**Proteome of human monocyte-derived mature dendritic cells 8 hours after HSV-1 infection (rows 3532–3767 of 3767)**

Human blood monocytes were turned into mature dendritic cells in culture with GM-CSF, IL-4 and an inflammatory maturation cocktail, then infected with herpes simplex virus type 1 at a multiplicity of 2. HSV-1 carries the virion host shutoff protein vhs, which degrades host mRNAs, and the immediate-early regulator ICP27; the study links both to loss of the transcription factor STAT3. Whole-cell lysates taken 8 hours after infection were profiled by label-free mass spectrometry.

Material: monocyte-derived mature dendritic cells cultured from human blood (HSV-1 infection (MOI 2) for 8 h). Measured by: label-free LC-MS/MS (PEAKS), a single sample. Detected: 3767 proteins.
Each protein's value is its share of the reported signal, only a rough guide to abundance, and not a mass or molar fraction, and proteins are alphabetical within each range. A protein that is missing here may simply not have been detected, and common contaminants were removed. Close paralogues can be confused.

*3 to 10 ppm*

| symbol | protein |
| --- | --- |
| AMPD3 | AMP deaminase 3 |
| ARAP2 | Arf-GAP with Rho-GAP domain, ANK repeat and PH domain-containing protein 2 |
| ARL6IP4 | ADP-ribosylation factor-like protein 6-interacting protein 4 |
| ATG101 | Autophagy-related protein 101 |
| BCR | Breakpoint cluster region protein |
| BICD2 | Protein bicaudal D homolog 2 |
| CBX1 | Chromobox protein homolog 1 |
| CCDC50 | Coiled-coil domain-containing protein 50 |
| CD200R1 | Cell surface glycoprotein CD200 receptor 1 |
| CD33 | Myeloid cell surface antigen CD33 |
| CDC42EP4 | Cdc42 effector protein 4 |
| CDC73 | Parafibromin |
| CHD8 | Chromodomain-helicase-DNA-binding protein 8 |
| CRLF2 | Cytokine receptor-like factor 2 |
| CSNK1A1 | Casein kinase I isoform alpha |
| DCAF1 | DDB1- and CUL4-associated factor 1 |
| EIF2AK4 | eIF-2-alpha kinase GCN2 |
| EXOSC10 | Exosome complex component 10 |
| GPALPP1 | GPALPP motifs-containing protein 1 |
| GTF3C1 | General transcription factor 3C polypeptide 1 |
| HDAC3 | Histone deacetylase 3 |
| HSDL1 | Inactive hydroxysteroid dehydrogenase-like protein 1 |
| JAK3 | Tyrosine-protein kinase JAK3 |
| KIAA0100 | KIAA0100 isoform CRA_a |
| LAT2 | Linker for activation of T-cells family member 2 |
| LNPK | Endoplasmic reticulum junction formation protein lunapark |
| MON2 | Protein MON2 homolog |
| NAAA | N-acylethanolamine-hydrolyzing acid amidase |
| PCLO | Protein piccolo |
| PELP1 | Proline- glutamic acid- and leucine-rich protein 1 |
| PLD2 | Phospholipase D2 |
| RBM6 | RNA-binding protein 6 |
| RSRC2 | Arginine/serine-rich coiled-coil protein 2 |
| RUNX1 | Runt-related transcription factor 1 |
| SMCHD1 | Structural maintenance of chromosomes flexible hinge domain-containing protein 1 |
| SMCR8 | Guanine nucleotide exchange protein SMCR8 |
| SYNJ2BP | Synaptojanin-2-binding protein |
| TRIM56 | E3 ubiquitin-protein ligase TRIM56 |
| TSPAN14 | Tetraspanin |
| UBL5 | Ubiquitin-like protein 5 |
| UBR1 | E3 ubiquitin-protein ligase UBR1 |
| WHAMM | WASP homolog-associated protein with actin, membranes and microtubules |
| XAB2 | Pre-mRNA-splicing factor SYF1 |

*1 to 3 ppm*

| gene | description | matched species |
| --- | --- | --- |
| AACS | Acetoacetyl-CoA synthetase | Homo sapiens |
| AAR2 | Protein AAR2 homolog | Homo sapiens |
| ACAD8 | Isobutyryl-CoA dehydrogenase, mitochondrial | Homo sapiens |
| ADNP | Activity-dependent neuroprotector homeobox protein | Homo sapiens |
| AGPAT4 | 1-acyl-sn-glycerol-3-phosphate acyltransferase delta | Homo sapiens |
| AIFM2 | Ferroptosis suppressor protein 1 | Homo sapiens |
| ANKRD27 | Ankyrin repeat domain-containing protein 27 | Homo sapiens |
| ANXA4 | Annexin A4 | Homo sapiens |
| AP5B1 | AP-5 complex subunit beta-1 | Homo sapiens |
| AP5M1 | AP-5 complex subunit mu-1 | Homo sapiens |
| APOOL | MICOS complex subunit | Homo sapiens |
| ARHGAP12 | ARHGAP12 protein | Homo sapiens |
| ARIH2 | E3 ubiquitin-protein ligase ARIH2 | Homo sapiens |
| ARNT | Aryl hydrocarbon receptor nuclear translocator | Homo sapiens |
| ATG2A | Autophagy-related protein 2 homolog A | Homo sapiens |
| ATG9A | Autophagy-related protein 9A | Homo sapiens |
| BOD1L1 | Biorientation of chromosomes in cell division protein 1-like 1 | Homo sapiens |
| BRAT1 | Integrator complex assembly factor BRAT1 | Homo sapiens |
| BSDC1 | BSD domain-containing protein 1 | Homo sapiens |
| BTAF1 | TATA-binding protein-associated factor 172 | Homo sapiens |
| CEP350 | Centrosome-associated protein 350 | Homo sapiens |
| CFP | Properdin | Homo sapiens |
| COG1 | Conserved oligomeric Golgi complex subunit 1 | Homo sapiens |
| CPSF4 | Cleavage and polyadenylation-specificity factor subunit 4 | Homo sapiens |
| CR1 | Complement receptor type 1 | Homo sapiens |
| CRTAP | Cartilage-associated protein | Homo sapiens |
| CTPS2 | CTP synthase 2 | Homo sapiens |
| CTSA | Lysosomal protective protein | Homo sapiens |
| CTTNBP2NL | CTTNBP2 N-terminal-like protein | Homo sapiens |
| CYP51A1 | Lanosterol 14-alpha demethylase | Homo sapiens |
| DBN1 | Drebrin | Homo sapiens |
| DDB2 | DNA damage-binding protein 2 | Homo sapiens |
| DDX24 | ATP-dependent RNA helicase DDX24 | Homo sapiens |
| DGKQ | Diacylglycerol kinase | Homo sapiens |
| DHRS4 | Dehydrogenase/reductase SDR family member 4 | Homo sapiens |
| DHX29 | ATP-dependent RNA helicase DHX29 | Homo sapiens |
| DIP2B | Disco-interacting protein 2 homolog B | Homo sapiens |
| DNAJC1 | DnaJ homolog subfamily C member 1 | Homo sapiens |
| EDC3 | Enhancer of mRNA-decapping protein 3 | Homo sapiens |
| EIF4G3 | Eukaryotic translation initiation factor 4 gamma 3 | Homo sapiens |
| ENO2 | Gamma-enolase | Homo sapiens |
| EP400 | E1A-binding protein p400 | Homo sapiens |
| EPN2 | Epsin-2 | Homo sapiens |
| EXOC5 | Exocyst complex component 5 | Homo sapiens |
| EXOC6 | Exocyst complex component 6 | Homo sapiens |
| FADS2 | Acyl-CoA 6-desaturase | Homo sapiens |
| FAM98A | Protein FAM98A | Homo sapiens |
| FLNA | Filamin-A | Homo sapiens |
| GGA3 | ADP-ribosylation factor-binding protein GGA3 | Homo sapiens |
| GTF3C3 | General transcription factor 3C polypeptide 3 | Homo sapiens |
| H1-2 | Histone H1.2 | Homo sapiens |
| HOMER3 | Homer protein homolog 3 | Homo sapiens |
| IFT27 | Intraflagellar transport protein 27 homolog | Homo sapiens |
| INTS12 | Integrator complex subunit 12 | Homo sapiens |
| IPO8 | Importin-8 | Homo sapiens |
| IQSEC2 | IQ motif and SEC7 domain-containing protein 2 | Homo sapiens |
| ITCH | E3 ubiquitin-protein ligase Itchy homolog | Homo sapiens |
| JAK1 | Tyrosine-protein kinase JAK1 | Homo sapiens |
| KASH5 | Protein KASH5 | Homo sapiens |
| KHNYN | Protein KHNYN | Homo sapiens |
| KIF1B | Kinesin-like protein KIF1B | Homo sapiens |
| KIF1C | Kinesin-like protein KIF1C | Homo sapiens |
| KIF21A | Kinesin-like protein KIF21A | Homo sapiens |
| LENG8 | Leukocyte receptor cluster member 8 | Homo sapiens |
| LRBA | Lipopolysaccharide-responsive and beige-like anchor protein | Homo sapiens |
| LRCH1 | Leucine-rich repeat and calponin homology domain-containing protein 1 | Homo sapiens |
| LUC7L | Putative RNA-binding protein Luc7-like 1 | Homo sapiens |
| MAP3K1 | Mitogen-activated protein kinase kinase kinase 1 | Homo sapiens |
| MAPK8IP3 | C-Jun-amino-terminal kinase-interacting protein 3 | Homo sapiens |
| MATK | Tyrosine-protein kinase | Homo sapiens |
| MED1 | Mediator of RNA polymerase II transcription subunit 1 | Homo sapiens |
| MED13 | Mediator of RNA polymerase II transcription subunit 13 | Homo sapiens |
| MED4 | Mediator of RNA polymerase II transcription subunit 4 | Homo sapiens |
| MFN2 | Mitofusin-2 | Homo sapiens |
| MIB1 | E3 ubiquitin-protein ligase MIB1 | Homo sapiens |
| MKL1 | MKL/myocardin-like protein 1 | Homo sapiens |
| MMAB | Cob(I)yrinic acid a c-diamide adenosyltransferase mitochondrial | Homo sapiens |
| NAA16 | N-alpha-acetyltransferase 16, NatA auxiliary subunit | Homo sapiens |
| NEDD8 | Ubiquitin-like protein NEDD8 | Homo sapiens |
| NGLY1 | Peptide-N(4)-(N-acetyl-beta-glucosaminyl)asparagine amidase | Homo sapiens |
| NOSIP | Nitric oxide synthase-interacting protein | Homo sapiens |
| NTAN1 | Protein N-terminal asparagine amidohydrolase | Homo sapiens |
| OGFRL1 | Opioid growth factor receptor-like protein 1 | Homo sapiens |
| OSBPL1A | Oxysterol-binding protein-related protein 1 | Homo sapiens |
| OSBPL2 | Oxysterol-binding protein-related protein 2 | Homo sapiens |
| PAXBP1 | PAX3- and PAX7-binding protein 1 | Homo sapiens |
| PDK3 | [Pyruvate dehydrogenase (acetyl-transferring)] kinase isozyme 3, mitochondrial | Homo sapiens |
| Pe1Fe10 | Tyrosine-protein kinase | Homo sapiens |
| PGAM5 | Serine/threonine-protein phosphatase PGAM5, mitochondrial | Homo sapiens |
| PHACTR2 | Phosphatase and actin regulator | Homo sapiens |
| PHF3 | PHD finger protein 3 | Homo sapiens |
| PLCB1 | Phosphoinositide phospholipase C | Homo sapiens |
| PLXND1 | Plexin-D1 | Homo sapiens |
| PMVK | Phosphomevalonate kinase | Homo sapiens |
| POGLUT3 | Protein O-glucosyltransferase 3 | Homo sapiens |
| PPFIA1 | Liprin-alpha-1 | Homo sapiens |
| PPFIBP1 | Liprin-beta-1 | Homo sapiens |
| PSD3 | PH and SEC7 domain-containing protein 3 | Homo sapiens |
| PTCD3 | Small ribosomal subunit protein mS39 | Homo sapiens |
| PUS1 | tRNA pseudouridine synthase | Homo sapiens |
| RAB44 | Ras-related protein Rab-44 | Homo sapiens |
| RASAL2 | Ras GTPase-activating protein nGAP | Homo sapiens |
| RB1 | Retinoblastoma-associated protein | Homo sapiens |
| RBBP6 | E3 ubiquitin-protein ligase RBBP6 | Homo sapiens |
| RBM42 | RNA-binding protein 42 | Homo sapiens |
| RBM5 | RNA-binding protein 5 | Homo sapiens |
| RCOR1 | REST corepressor 1 | Homo sapiens |
| REEP3 | Receptor expression-enhancing protein 3 | Homo sapiens |
| RINT1 | RAD50-interacting protein 1 | Homo sapiens |
| RMDN2 | Regulator of microtubule dynamics protein 2 | Homo sapiens |
| S100A13 | Protein S100-A13 | Homo sapiens |
| SAMM50 | Sorting and assembly machinery component 50 homolog | Homo sapiens |
| SECISBP2L | Selenocysteine insertion sequence-binding protein 2-like | Homo sapiens |
| SEMA4C | Semaphorin-4C | Homo sapiens |
| SEPSECS | O-phosphoseryl-tRNA(Sec) selenium transferase | Homo sapiens |
| SIK2 | Serine/threonine-protein kinase SIK2 | Homo sapiens |
| SLC12A6 | Solute carrier family 12 member 6 | Homo sapiens |
| SMARCA4 | SWI/SNF-related matrix-associated actin-dependent regulator of chromatin subfamily A member 4 | Homo sapiens |
| SMG1 | Serine/threonine-protein kinase SMG1 | Homo sapiens |
| SOS1 | Son of sevenless homolog 1 | Homo sapiens |
| SP100 | Nuclear autoantigen Sp-100 | Homo sapiens |
| SPATS2 | Spermatogenesis-associated serine-rich protein 2 | Homo sapiens |
| SPEN | Msx2-interacting protein | Homo sapiens |
| STAG1 | Cohesin subunit SA-1 | Homo sapiens |
| STARD3 | StAR-related lipid transfer protein 3 | Homo sapiens |
| STRADA | STE20-related kinase adapter protein alpha | Homo sapiens |
| TBC1D2B | TBC1 domain family member 2B | Homo sapiens |
| TECPR1 | Tectonin beta-propeller repeat-containing protein 1 | Homo sapiens |
| TECPR2 | Tectonin beta-propeller repeat-containing protein 2 | Homo sapiens |
| TEPSIN | AP-4 complex accessory subunit Tepsin | Homo sapiens |
| TGFBRAP1 | Transforming growth factor-beta receptor-associated protein 1 | Homo sapiens |
| THBS1 | Thrombospondin-1 | Homo sapiens |
| TMSB4X | Thymosin beta-4 | Homo sapiens |
| TOR1B | Torsin-1B | Homo sapiens |
| TRIM33 | E3 ubiquitin-protein ligase TRIM33 | Homo sapiens |
| TRIO | Triple functional domain protein | Homo sapiens |
| TSC2 | Tuberin | Homo sapiens |
| TSPAN33 | Tetraspanin-33 | Homo sapiens |
| UBE4B | Ubiquitin conjugation factor E4 B | Homo sapiens |
| UBXN6 | UBX domain-containing protein 6 | Homo sapiens |
| UL24 | Protein UL24 | Human herpesvirus 1 |
| WAC | WW domain-containing adapter protein with coiled-coil | Homo sapiens |
| WDR47 | WD repeat-containing protein 47 | Homo sapiens |

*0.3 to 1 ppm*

| gene | name |
| --- | --- |
| ABCC4 | ATP-binding cassette sub-family C member 4 |
| ADCY9 | Adenylate cyclase type 9 |
| AKT3 | RAC-gamma serine/threonine-protein kinase |
| APC | Adenomatous polyposis coli protein |
| ATG2B | Autophagy-related protein 2 homolog B |
| CLTCL1 | Clathrin heavy chain 2 |
| CRELD1 | Protein disulfide isomerase CRELD1 |
| CSNK1D | Casein kinase I isoform delta |
| DDX47 | Probable ATP-dependent RNA helicase DDX47 |
| DNMT1 | DNA (cytosine-5)-methyltransferase 1 |
| ERCC6 | DNA excision repair protein ERCC-6 |
| FAM219B | Protein FAM219B |
| GAS6 | Growth arrest-specific protein 6 |
| HAX1 | HCLS1-associated protein X-1 |
| HDDC2 | 5'-deoxynucleotidase HDDC2 |
| HEATR6 | HEAT repeat-containing protein 6 |
| IGSF3 | Immunoglobulin superfamily member 3 |
| INTS1 | Integrator complex subunit 1 |
| KIF3B | Kinesin-like protein KIF3B |
| KRI1 | Protein KRI1 homolog |
| METTL1 | tRNA (guanine-N(7)-)-methyltransferase |
| MOCOS | Molybdenum cofactor sulfurase |
| MPRIP | Myosin phosphatase Rho-interacting protein |
| MYBBP1A | Myb-binding protein 1A |
| NUP37 | Nucleoporin Nup37 |
| PHF6 | PHD finger protein 6 |
| PI4K2B | Phosphatidylinositol 4-kinase type 2-beta |
| PLCL2 | Inactive phospholipase C-like protein 2 |
| PLS1 | Plastin-1 |
| POP1 | Ribonucleases P/MRP protein subunit POP1 |
| PPAT | Amidophosphoribosyltransferase |
| PPWD1 | Peptidylprolyl isomerase domain and WD repeat-containing protein 1 |
| PRKACB | cAMP-dependent protein kinase catalytic subunit beta |
| SSFA2 | Sperm-specific antigen 2 |
| STXBP1 | Syntaxin-binding protein 1 |
| TAF4 | Transcription initiation factor TFIID subunit 4 |
| TRAM1 | Translocating chain-associated membrane protein 1 |
| WDR81 | WD repeat-containing protein 81 |
| YRDC | Threonylcarbamoyl-AMP synthase |
| YTHDF1 | YTH domain-containing family protein 1 |

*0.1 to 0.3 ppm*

| gene | name |
| --- | --- |
| AP5S1 | AP-5 complex subunit sigma-1 |
| ELF1 | ETS-related transcription factor Elf-1 |
| FNBP4 | Formin-binding protein 4 |
| LYZ | Lysozyme C |
| PAPD5 | Non-canonical poly(A) RNA polymerase PAPD5 |
| PELO | Protein pelota homolog |
| SCO2 | Protein SCO2 homolog, mitochondrial |
| SH3BP5L | SH3 domain-binding protein 5-like |

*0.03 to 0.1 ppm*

| gene | name |
| --- | --- |
| B4GALT1 | Beta-1,4-galactosyltransferase 1 |
| JUP | Junction plakoglobin |